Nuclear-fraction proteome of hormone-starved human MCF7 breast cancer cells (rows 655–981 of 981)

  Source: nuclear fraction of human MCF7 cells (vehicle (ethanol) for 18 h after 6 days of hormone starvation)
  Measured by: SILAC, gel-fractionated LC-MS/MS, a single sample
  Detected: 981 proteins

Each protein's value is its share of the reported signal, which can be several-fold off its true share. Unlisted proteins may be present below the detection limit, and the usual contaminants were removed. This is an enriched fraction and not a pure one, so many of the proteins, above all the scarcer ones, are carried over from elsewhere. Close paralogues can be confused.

RPRD1B: 60 ppm, usual location: nucleus; GRPEL1: 60 ppm, usual location: mitochondrion; ASAH1: 60 ppm, usual location: lysosome and secreted; TPT1: 59 ppm; SPCS3: 59 ppm, usual location: endoplasmic reticulum; TBCA: 59 ppm, usual location: cytoplasm and cytoskeleton; ALCAM: 59 ppm, usual location: cell membrane and cell projection; RMDN3: 59 ppm, usual location: mitochondrion and cytoplasm; HDLBP: 59 ppm, usual location: cytoplasm and nucleus; MAPRE1: 58 ppm, usual location: cytoplasm and cytoskeleton; PSMD9: 58 ppm; LUC7L: 58 ppm; SRRT: 58 ppm, usual location: nucleus and nucleoplasm; CD9: 58 ppm, usual location: cell membrane and membrane; ATL3: 57 ppm, usual location: endoplasmic reticulum; CLTB: 57 ppm, usual location: cytoplasmic vesicle membrane and membrane; PSMA1: 56 ppm, usual location: cytoplasm and nucleus; PSIP1: 56 ppm, usual location: nucleus; DDAH2: 55 ppm, usual location: cytoplasm and mitochondrion; ATP1B1: 55 ppm, usual location: cell membrane and apical cell membrane; REEP5: 55 ppm, usual location: endoplasmic reticulum and sarcoplasmic reticulum membrane; TRNT1: 55 ppm, usual location: mitochondrion and cytoplasm.
SAFB/SAFB2: 55 ppm, usual location: nucleus; SLC3A2: 55 ppm, usual location: apical cell membrane and cell membrane; MYL1/MYL3: 54 ppm; SARS1: 54 ppm, usual location: cytoplasm and nucleus; LXN: 54 ppm, usual location: cytoplasm; MCM7: 54 ppm, usual location: nucleus and chromosome; NANS: 54 ppm; MTX2: 54 ppm, usual location: mitochondrion; SRSF5: 54 ppm, usual location: nucleus; DDB1: 54 ppm, usual location: cytoplasm and nucleus; THEM6: 53 ppm, usual location: secreted; HDHD3: 53 ppm; NRAS/KRAS/HRAS: 53 ppm, usual location: cell membrane and Golgi; GCN1: 53 ppm, usual location: cytoplasm; PTGES2: 52 ppm, usual location: Golgi and cytoplasm; HEBP1: 52 ppm, usual location: cytoplasm; DHX15: 52 ppm, usual location: nucleus and nucleolus; COPZ1: 51 ppm, usual location: cytoplasm and Golgi; SGPL1: 51 ppm, usual location: endoplasmic reticulum; STRBP: 51 ppm, usual location: cytoplasm; GRB2: 51 ppm, usual location: nucleus and cytoplasm; CISD1: 51 ppm, usual location: mitochondrion.
KDM6B: 51 ppm, usual location: nucleus; HSPH1: 50 ppm, usual location: cytoplasm; MRPL46: 50 ppm, usual location: mitochondrion; PRPF4: 49 ppm, usual location: nucleus; LUC7L3: 49 ppm, usual location: nucleus; TBRG4: 49 ppm, usual location: mitochondrion; DIABLO: 49 ppm, usual location: mitochondrion and cytoplasm; NDUFV2: 48 ppm, usual location: mitochondrion; PPT1: 48 ppm, usual location: lysosome and secreted; RAB3D: 48 ppm, usual location: cell membrane; AFG3L2: 48 ppm, usual location: mitochondrion; BLVRB: 48 ppm, usual location: cytoplasm; ARL8A/ARL8B: 48 ppm, usual location: late endosome membrane and lysosome; PIN4: 48 ppm, usual location: nucleus and nucleolus; DDX6: 48 ppm, usual location: cytoplasm and p-body; CPT2: 47 ppm, usual location: mitochondrion; CHTOP: 47 ppm, usual location: nucleus and nucleolus; CHMP1A: 47 ppm, usual location: cytoplasm and endosome membrane; MRPS7: 47 ppm, usual location: mitochondrion; PSMD5: 47 ppm; AKR7A2: 47 ppm, usual location: mitochondrion and Golgi; SEPTIN2: 47 ppm, usual location: cytoplasm and cytoskeleton.
SSRP1: 47 ppm, usual location: nucleus and nucleolus; FKBP2: 46 ppm, usual location: endoplasmic reticulum; NDUFA12: 46 ppm, usual location: mitochondrion; HMOX2: 46 ppm, usual location: microsome membrane and endoplasmic reticulum; CYB5A: 46 ppm, usual location: endoplasmic reticulum and microsome membrane; SART1: 46 ppm, usual location: nucleus; NDUFS5: 46 ppm, usual location: mitochondrion; DHTKD1: 46 ppm, usual location: mitochondrion; EIF5: 45 ppm, usual location: cytoplasm; GBA1: 45 ppm, usual location: lysosome; PSMB3: 45 ppm, usual location: cytoplasm and nucleus; CSTF3: 45 ppm, usual location: nucleus; ARPC3: 45 ppm, usual location: cytoplasm and cytoskeleton; COX6C: 45 ppm, usual location: mitochondrion; NDUFB4: 44 ppm, usual location: mitochondrion; CHD4: 44 ppm, usual location: nucleus and cytoplasm; PARK7: 44 ppm, usual location: cell membrane and cytoplasm; DYNC1H1: 44 ppm, usual location: cytoplasm and cytoskeleton; SRP54: 43 ppm, usual location: nucleus and cytoplasm; SPR: 43 ppm, usual location: cytoplasm; DDX27: 43 ppm, usual location: nucleus and nucleolus; PSMB5: 43 ppm, usual location: cytoplasm and nucleus.
HADH: 43 ppm, usual location: mitochondrion; RNPS1: 43 ppm, usual location: nucleus and cytoplasm; GMPS: 43 ppm, usual location: cytoplasm and cytosol; SMARCC2/SMARCC1: 43 ppm, usual location: nucleus; COPA: 43 ppm, usual location: cytoplasm and Golgi; CYP51A1: 43 ppm, usual location: endoplasmic reticulum and microsome membrane; GALK1: 43 ppm; DAP3: 42 ppm, usual location: mitochondrion; CMBL: 42 ppm, usual location: cytoplasm and cytosol; KIF5B/KIF5C/KIF5A: 42 ppm, usual location: cytoplasm and cytoskeleton; DNAJB11: 42 ppm, usual location: endoplasmic reticulum; TOP2A: 42 ppm, usual location: cytoplasm and nucleus; LEMD2: 41 ppm, usual location: nucleus and cytoplasm; DTYMK: 41 ppm; THOC6: 41 ppm, usual location: nucleus; GATAD2A: 41 ppm, usual location: nucleus and chromosome; TCEA1: 40 ppm, usual location: nucleus; ATP1B3: 40 ppm, usual location: apical cell membrane and basolateral cell membrane; SLC27A3: 40 ppm, usual location: mitochondrion; MMUT: 40 ppm, usual location: mitochondrion and cytoplasm; ATAD2/ATAD2B: 40 ppm, usual location: nucleus; MRPL41: 40 ppm, usual location: mitochondrion.
PPP2CA/PPP2CB: 40 ppm, usual location: cytoplasm and nucleus; NDUFB3: 40 ppm, usual location: mitochondrion; EMC8: 40 ppm, usual location: endoplasmic reticulum; SARS2: 40 ppm, usual location: mitochondrion; SNRNP40: 40 ppm, usual location: nucleus; ACBD3: 39 ppm, usual location: Golgi and mitochondrion; FARSA: 39 ppm, usual location: cytoplasm; TXN: 39 ppm, usual location: nucleus and cytoplasm; STAU1: 38 ppm, usual location: cytoplasm and rough endoplasmic reticulum; TOR1AIP1: 38 ppm, usual location: nucleus; NFU1: 38 ppm, usual location: mitochondrion and cytoplasm; VRK1: 38 ppm, usual location: nucleus and cytoplasm; CPT1A: 38 ppm, usual location: mitochondrion; CBR1: 38 ppm, usual location: cytoplasm; ATP5ME: 38 ppm, usual location: mitochondrion; GFM1: 38 ppm, usual location: mitochondrion; CNDP2: 38 ppm, usual location: cytoplasm; TRA2B: 38 ppm, usual location: nucleus; GLG1: 38 ppm, usual location: Golgi and cytoplasm; TRIM33: 38 ppm, usual location: nucleus; MRPL43: 38 ppm, usual location: mitochondrion; TMEM214: 37 ppm, usual location: endoplasmic reticulum.
RPL17: 37 ppm, usual location: cytoplasm; NR2F2/NR2F6/NR2F1: 37 ppm, usual location: nucleus; PPP3CA/PPP3CB: 37 ppm, usual location: cytoplasm and cell membrane; RFC2: 37 ppm, usual location: nucleus; PNN: 37 ppm, usual location: nucleus and cell junction; NPLOC4: 36 ppm, usual location: cytoplasm and cytosol; FXR1/FXR2/FMR1: 36 ppm, usual location: cytoplasm and cytoplasmic ribonucleoprotein granule; MLEC: 35 ppm, usual location: endoplasmic reticulum; MRPS6: 35 ppm, usual location: mitochondrion; PDCD6: 35 ppm, usual location: endoplasmic reticulum and cytoplasmic vesicle; NME3: 35 ppm, usual location: mitochondrion and cytoplasm; NIBAN2: 34 ppm, usual location: cytoplasm and cytosol; SYNJ2BP: 34 ppm, usual location: mitochondrion; KTN1: 33 ppm, usual location: endoplasmic reticulum; TSN: 33 ppm, usual location: cytoplasm and nucleus; RPS10/RPS10P5: 33 ppm, usual location: cytoplasm and nucleus; CLPB: 33 ppm, usual location: mitochondrion; SF1: 33 ppm, usual location: nucleus; PPIL3: 33 ppm; GARS1: 33 ppm, usual location: cytoplasm and cell projection; MTDH: 33 ppm, usual location: endoplasmic reticulum and nucleus; CRNKL1: 33 ppm, usual location: nucleus.
SNX1/SNX2: 33 ppm, usual location: endosome membrane and Golgi; GRHPR: 33 ppm; RAB14: 33 ppm, usual location: recycling endosome and early endosome membrane; ARMCX3: 32 ppm, usual location: mitochondrion and cytoplasm; NLN: 32 ppm, usual location: mitochondrion and cytoplasm; GNA11: 32 ppm, usual location: cell membrane and cytoplasm; DYNC1I2: 32 ppm, usual location: cytoplasm and cytoskeleton; FKBP9: 32 ppm, usual location: endoplasmic reticulum; MRPS23: 32 ppm, usual location: mitochondrion; PICALM/SNAP91: 32 ppm, usual location: cell membrane and membrane; GPD1L: 31 ppm, usual location: cytoplasm; RCOR1: 31 ppm, usual location: nucleus; UFD1: 31 ppm, usual location: nucleus and cytoplasm; EHD1/EHD3: 31 ppm, usual location: recycling endosome membrane and early endosome membrane; ATP2A3: 31 ppm, usual location: nucleus and endoplasmic reticulum; PSMC5: 31 ppm, usual location: cytoplasm and nucleus; PSMD13: 31 ppm; BDH1: 31 ppm, usual location: mitochondrion; EIF4H: 31 ppm, usual location: cytoplasm and perinuclear region; CAPG: 30 ppm, usual location: nucleus and cytoplasm; AP2B1: 30 ppm, usual location: cell membrane and membrane; RAC1/RAC3/RAC2: 30 ppm, usual location: cell membrane and melanosome.
STAG2/STAG1: 30 ppm, usual location: nucleus and chromosome; PTPA: 30 ppm, usual location: cytoplasm and nucleus; RBM3: 30 ppm, usual location: nucleus and cytoplasm; PES1: 30 ppm, usual location: nucleus and nucleolus; MRPS2: 30 ppm, usual location: mitochondrion; GNS: 30 ppm, usual location: lysosome; USP5: 30 ppm, usual location: cytoplasm and stress granule; DAD1: 30 ppm, usual location: endoplasmic reticulum; MRTO4: 29 ppm, usual location: nucleus and nucleolus; SNX3/SNX12: 29 ppm, usual location: early endosome and cytoplasmic vesicle; GRSF1: 29 ppm, usual location: mitochondrion and cytoplasm; RFC4: 29 ppm, usual location: nucleus; DNAJC3: 28 ppm, usual location: endoplasmic reticulum; HNRNPUL1: 28 ppm, usual location: nucleus; NUDC: 28 ppm, usual location: cytoplasm and cytoskeleton; FKBP1A: 28 ppm, usual location: cytoplasm and cytosol; PRKACB/PRKACA: 28 ppm, usual location: cytoplasm and cell membrane; SAR1A: 28 ppm, usual location: endoplasmic reticulum and Golgi; TIAL1: 28 ppm, usual location: nucleus and cytoplasm; RPL3: 28 ppm, usual location: nucleus and nucleolus; TARS1: 28 ppm, usual location: cytoplasm; OXCT1: 28 ppm, usual location: mitochondrion.
MYBBP1A: 27 ppm, usual location: cytoplasm and nucleus; SEC24C: 27 ppm, usual location: cytoplasmic vesicle and copii-coated vesicle membrane; COPB2: 27 ppm, usual location: cytoplasm and cytosol; GIPC1: 27 ppm, usual location: cytoplasm and membrane; BLVRA: 27 ppm, usual location: cytoplasm and cytosol; TPD52: 27 ppm; RNPEP: 26 ppm, usual location: secreted; CSDE1: 26 ppm, usual location: cytoplasm and stress granule; TMEM205: 26 ppm, usual location: membrane; SEC13: 26 ppm, usual location: cytoplasmic vesicle and copii-coated vesicle membrane; H2AX: 26 ppm, usual location: nucleus and chromosome; VTI1B: 26 ppm, usual location: early endosome membrane and late endosome membrane; DENR: 26 ppm, usual location: cytoplasm; AHSA1: 26 ppm, usual location: cytoplasm and cytosol; NUP93: 25 ppm, usual location: nucleus and nuclear pore complex; SNRPD1: 25 ppm, usual location: cytoplasm and cytosol; NIT2: 25 ppm, usual location: cytoplasm; GLYR1: 25 ppm, usual location: nucleus and chromosome; DPP7: 25 ppm, usual location: lysosome and cytoplasmic vesicle; TPBG: 24 ppm, usual location: cell membrane; ALDH1B1: 24 ppm, usual location: mitochondrion; SART3: 24 ppm, usual location: nucleus and nucleoplasm.
DCAF7: 24 ppm, usual location: cytoplasm and nucleus; RTN4: 24 ppm, usual location: endoplasmic reticulum and cell membrane; BNIP1: 23 ppm, usual location: endoplasmic reticulum and mitochondrion; CPSF7: 23 ppm, usual location: nucleus and cytoplasm; SRRM2: 23 ppm, usual location: nucleus; TNPO2/TNPO1: 23 ppm, usual location: cytoplasm and nucleus; PPIH: 23 ppm, usual location: nucleus and cytoplasm; ISOC1: 23 ppm; FKBP11: 23 ppm, usual location: membrane; STARD10: 22 ppm, usual location: cell projection and cilium; TIMM50: 22 ppm, usual location: mitochondrion and nucleus; DNPEP: 22 ppm, usual location: cytoplasm; VCL: 22 ppm, usual location: cell membrane and cell junction; REEP6: 22 ppm, usual location: endoplasmic reticulum and cytoplasmic vesicle; SOD2: 22 ppm, usual location: mitochondrion; THOC2: 22 ppm, usual location: nucleus and cytoplasm; YARS1: 22 ppm, usual location: cytoplasm and nucleus; UBE2M: 22 ppm; PFKP: 22 ppm, usual location: cytoplasm; CLINT1: 22 ppm, usual location: cytoplasm and perinuclear region; UBE2K: 21 ppm, usual location: cytoplasm; IST1: 21 ppm, usual location: cytoplasmic vesicle and cytoplasm.
RCL1: 21 ppm, usual location: nucleus and nucleolus; SEC31A: 21 ppm, usual location: cytoplasm and cytoplasmic vesicle; CAP1: 21 ppm, usual location: cell membrane; SRPRA: 21 ppm, usual location: endoplasmic reticulum; UBQLN1/UBQLN4/UBQLN2: 21 ppm, usual location: cytoplasm and nucleus; RPA3: 21 ppm, usual location: nucleus; MRPL15: 20 ppm, usual location: mitochondrion; SBDS: 20 ppm, usual location: cytoplasm and nucleus; SPCS2: 20 ppm, usual location: endoplasmic reticulum; ABCF1: 20 ppm, usual location: cytoplasm and nucleus; UHRF1: 20 ppm, usual location: nucleus; CTNNBL1: 19 ppm, usual location: nucleus and cytoplasm; DPYSL2: 19 ppm, usual location: cytoplasm and cytosol; GATA3: 19 ppm, usual location: nucleus; NHERF2: 19 ppm, usual location: endomembrane system and nucleus; PHGDH: 19 ppm; EMC3: 19 ppm, usual location: endoplasmic reticulum; S100A16: 19 ppm, usual location: nucleus and nucleolus; JPT2: 19 ppm, usual location: cytoplasm and nucleus; CTTN: 18 ppm, usual location: cytoplasm and cytoskeleton; EIF3C/EIF3CL: 18 ppm, usual location: cytoplasm; EIF3K: 18 ppm, usual location: nucleus and cytoplasm.
NCBP3: 18 ppm, usual location: nucleus and cytoplasm; EIF3G: 18 ppm, usual location: cytoplasm and nucleus; ATP5PF: 18 ppm, usual location: mitochondrion; TOMM20: 18 ppm, usual location: mitochondrion; PSMD3: 18 ppm; MRPL22: 18 ppm, usual location: mitochondrion; POLDIP2: 18 ppm, usual location: mitochondrion and nucleus; LSM4: 17 ppm, usual location: nucleus; MRPS28: 17 ppm, usual location: mitochondrion; HSD17B8: 17 ppm, usual location: mitochondrion; SPRYD4: 17 ppm; MRPL9: 17 ppm, usual location: mitochondrion; CUL3: 17 ppm, usual location: nucleus and Golgi; ACIN1: 16 ppm, usual location: nucleus and nucleoplasm; THRAP3: 16 ppm, usual location: nucleus and nucleoplasm; DNAJC19: 16 ppm, usual location: mitochondrion; RCC2: 16 ppm, usual location: nucleus and nucleolus; ATP6AP1: 16 ppm, usual location: endoplasmic reticulum and cytoplasmic vesicle; PSMD7: 16 ppm; ATP13A1: 16 ppm, usual location: endoplasmic reticulum; CCAR2: 16 ppm, usual location: nucleus and cytoplasm; UBA2: 15 ppm, usual location: cytoplasm and nucleus.
MARCKS: 15 ppm, usual location: cell membrane and cytoplasm; MKI67: 14 ppm, usual location: chromosome and nucleus; PNPT1: 13 ppm, usual location: cytoplasm and mitochondrion; PXMP2: 13 ppm, usual location: peroxisome; SRC/YES1/LCK/…: 13 ppm, usual location: cell membrane and mitochondrion; SCPEP1: 13 ppm, usual location: secreted; ALDH9A1: 13 ppm, usual location: cytoplasm and cytosol; EIF3D: 12 ppm, usual location: cytoplasm; MRPL58: 12 ppm, usual location: mitochondrion; NAP1L4: 11 ppm, usual location: nucleus and cytoplasm; CTNND1: 11 ppm, usual location: cell junction and adherens junction; STAT1: 11 ppm, usual location: cytoplasm and nucleus; LSM8: 11 ppm, usual location: nucleus; NUP98: 11 ppm, usual location: nucleus and nuclear pore complex; LIN7C/LIN7B/LIN7A: 11 ppm, usual location: cell membrane and basolateral cell membrane; NUP107: 10 ppm, usual location: nucleus and nuclear pore complex; PTRHD1: 10 ppm; RPS19BP1: 10 ppm, usual location: nucleus and nucleolus; MRPS18B: 9.7 ppm, usual location: mitochondrion; DDX46: 9.6 ppm, usual location: nucleus and cajal body; TIMM13: 9.3 ppm, usual location: mitochondrion; MRPL18: 9.2 ppm, usual location: mitochondrion.
CHCHD5: 9 ppm, usual location: mitochondrion; DCTPP1: 8.5 ppm, usual location: mitochondrion and nucleus; CSRP1: 8.2 ppm, usual location: nucleus; UBE2L3/UBE2L5: 8 ppm, usual location: nucleus and cytoplasm; USP39: 7.8 ppm, usual location: nucleus; SFXN2: 7.5 ppm, usual location: mitochondrion; ELAPOR1: 7.5 ppm, usual location: cell membrane and late endosome membrane; VMA21: 7.5 ppm, usual location: endoplasmic reticulum and cytoplasmic vesicle; TMED1: 7.5 ppm, usual location: cell membrane and endoplasmic reticulum; GFPT1/GFPT2: 7.2 ppm; DRG1: 6.9 ppm, usual location: nucleus and cytoplasm; UBL4A: 6.5 ppm, usual location: cytoplasm and cytosol; ARL3: 6.3 ppm, usual location: Golgi and cytoplasm; HNRNPA0: 6 ppm, usual location: nucleus; PAXX: 5.5 ppm, usual location: nucleus and chromosome; POLR2G: 4.7 ppm, usual location: nucleus; SMARCD2: 2.8 ppm, usual location: nucleus; VANGL1: 2.6 ppm, usual location: cell membrane; TJP1: 1.7 ppm, usual location: cell membrane and cell junction.